Neprilysin-like 4 (Nepl4), Drosophila melanogaster

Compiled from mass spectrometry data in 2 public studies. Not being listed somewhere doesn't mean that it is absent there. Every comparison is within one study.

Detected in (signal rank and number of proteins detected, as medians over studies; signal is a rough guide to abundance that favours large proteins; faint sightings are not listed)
prepupa	rank 2600 of 6900 (1 study)

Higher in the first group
POLγ exonuclease-deficient mtDNA mutator vs tamas wild-type control [whole third instar Drosophila melanogaster larvae]: 2.3x (n=4)
Lsp2 knockdown vs control [Drosophila melanogaster prepupae]: 4.4x (n=6)